Polar metabolites in fasting blood plasma of human never smokers aged 40–80

Fasting blood plasma was drawn at enrollment from adults aged 40 to 80 in a US multicenter COPD cohort. This group contains only the participants who had never smoked; the rest of the cohort had at least 20 pack-years of smoking. Small polar molecules were measured by reversed-phase liquid chromatography–tandem mass spectrometry in positive ion mode on a commercial untargeted platform.

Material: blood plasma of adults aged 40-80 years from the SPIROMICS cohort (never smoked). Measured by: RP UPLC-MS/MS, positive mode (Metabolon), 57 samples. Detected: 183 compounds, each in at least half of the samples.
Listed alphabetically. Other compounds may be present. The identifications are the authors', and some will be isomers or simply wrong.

* 1-Methyl-4-imidazoleacetic acid
* 1-Methyl-5-imidazoleacetic acid
* 1-Methyladenosine
* 1-Methylinosine
* 1-Methylnicotinamide
* 1-Methyluric acid
* 1-Methylxanthine
* 1-Pyrroline-5-carboxylic acid
* 1-Ribosylimidazoleacetic acid (tentative)
* 2'-O-Methylcytidine
* 2-Aminobutyric acid
* 2-Aminoheptanoic acid
* 2-Hydroxyglutaric acid
* 2-Oxoarginine (tentative)
* 2-Piperidinone
* 2-Pyrrolidinone
* 3-Amino-2-piperidone
* 3-Aminoisobutyric acid
* 3-Hydroxyisovalerylcarnitine
* 3-Methoxytyrosine
* 3-Methylcytidine
* 3-Methylglutarylcarnitine
* 3-Phosphoglyceric acid
* 3-Ureidopropionic acid
* 4-Guanidinobutanoic acid
* 4-Hydroxyglutamic acid
* 4-Hydroxyphenylacetoylcarnitine
* 5'-Methylthioadenosine
* 5-Aminovaleric acid betaine
* 5-Hydroxylysine
* 7-Methylxanthine
* 8-Methoxykynurenic acid
* Adenine
* ADMA or SDMA
* Alanine
* Alliin
* alpha-Amino-epsilon-caprolactam
* AMP
* Anthranilic acid
* Arginine
* Argininic acid (tentative)
* Asparagine
* Aspartic acid
* beta-Alanine
* Betaine
* Caffeine
* CAR 2:0
* CAR 3:0
* CAR 4:0
* CAR 4:0;OH
* CAR 5:0
* CAR 5:0;DC
* CAR 6:0
* CAR 6:0;DC
* CAR 6:0;OH
* Carboxyethyl-GABA
* Carnitine
* Choline
* Citrulline
* Creatinine
* Cyclo(Gly-Pro)
* Cystathionine
* Cysteine
* Cysteine-glutathione disulfide
* Cysteinylglycine
* Cysteinylglycine disulfide
* Cysteinylglycine disulfide (tentative)
* Cystine
* Cytosine
* Deoxycarnitine
* Dimethyl sulfone
* Dimethylglycine
* Dimethylguanidino valeric acid (tentative)
* Ectoine
* Formiminoglutamic acid
* Fructosyllysine
* Galactosylhydroxylysine
* gamma-Carboxyglutamic acid
* gamma-Glutamyl-2-aminobutyric acid
* gamma-Glutamylalanine
* gamma-Glutamylcitrulline (tentative)
* gamma-Glutamylglutamic acid
* gamma-Glutamylglutamine
* gamma-Glutamylglycine
* gamma-Glutamylhistidine
* gamma-Glutamylisoleucine (tentative)
* gamma-Glutamylleucine
* gamma-Glutamyllysine
* gamma-Glutamylmethionine
* gamma-Glutamylthreonine
* Glutamic acid
* Glutamine
* Glycerol 3-phosphate
* Glycerophosphocholine
* Glycerophosphoethanolamine
* Glycine
* Glycylleucine
* Guanidinosuccinic acid
* Homoarginine
* Homostachydrine (tentative)
* Hydroxyasparagine (tentative)
* Hydroxytrimethyllysine (tentative)
* Imidazoleacetic acid
* Imidazolelactic acid
* Imidazolepropionic acid
* Iminodiacetic acid
* Indoleacetylcarnitine (tentative)
* Isoleucine
* Kynurenic acid
* Lanthionine
* Leucine
* Leucylalanine
* Lysine
* Methionine
* Methionine sulfone
* Methionine sulfoxide
* Methyl indole-3-acetate
* Methylguanidine
* Methylphosphate
* Methylsuccinoylcarnitine
* N,N-Dimethyl-5-aminovaleric acid
* N,N-Dimethylalanine
* N-Acetyl-1-methylhistidine (tentative)
* N-Acetylarginine
* N-Acetylglucosamine or N-Acetylgalactosamine
* N-Acetylglucosaminylasparagine
* N-Acetylglutamic acid
* N-Acetylneuraminic acid
* N-Acetylproline
* N-Acetylputrescine
* N-Methylpipecolic acid
* N-Methylproline
* N1-Acetylspermidine
* N2,N2-Dimethylguanosine
* N2-Acetyl-N6,N6-dimethyllysine
* N2-Acetyl-N6-methyllysine
* N6,N6,N6-Trimethyllysine
* N6,N6-Dimethyllysine
* N6-Methyllysine
* Nicotinamide
* Nicotinic acid
* Nicotinic acid riboside
* Ornithine
* Oxindole
* Phe-Ala
* Phe-Gly
* Phenylacetylcarnitine
* Phenylacetylglutamine
* Phenylalanine
* Phosphate
* Phosphocholine
* Phosphoethanolamine
* Picolinic acid
* Picolinoylglycine
* Pimeloylcarnitine or 3-Methyladipoylcarnitine
* Pipecolic acid
* Pro-Hyp-Pro
* Proline
* Prolylglycine
* Pyridoxal
* Quinolinic acid
* S-Allylcysteine
* S-Carboxyethylcysteine
* S-Methylcysteine sulfoxide
* S-Methylmethionine
* Sarcosine
* Serine
* Serotonin
* Spermidine
* Stachydrine
* Succinylcarnitine
* Taurine
* Theobromine
* Theophylline
* Thioproline
* Threonine
* Tiglylcarnitine
* trans-4-Hydroxyproline
* Trigonelline
* Trimethylamine N-oxide
* Tryptophan betaine
* Urea
* Valine

The list covers amino acids and their modified forms, short-chain acylcarnitines, gamma-glutamyl dipeptides and urea-cycle intermediates such as citrulline and ornithine. It also contains diet-derived compounds, including the methylxanthines caffeine, theobromine and theophylline and the garlic constituents alliin and S-allylcysteine.